Sorting nexin-24 (Snx24), Rattus norvegicus

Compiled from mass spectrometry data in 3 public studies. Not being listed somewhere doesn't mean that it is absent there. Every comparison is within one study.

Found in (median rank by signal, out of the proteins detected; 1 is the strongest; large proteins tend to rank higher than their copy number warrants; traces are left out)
- oligodendrocyte precursor cells; rank 2000 of 3400 (1 study)
- INS-1E cells; rank 5800 of 10000 (1 study)

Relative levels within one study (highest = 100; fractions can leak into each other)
- fractions of INS-1E cells: cytoplasm 100, whole 35, nucleus 11, membranes 9

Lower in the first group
- angiotumoroid (tumor cells plus microvascular fragments) vs tumor cell spheroid — angiotumoroids of primary rat breast tumor cells co-cultured with adipose-derived microvascular fragments in low-attachment culture vs spheroids of primary rat breast tumor cells grown in low-attachment culture — 5-fold (n=4)

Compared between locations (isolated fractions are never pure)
- cytoplasm vs total lysate — Rattus norvegicus INS-1E cells — 1.9-fold higher (n=3)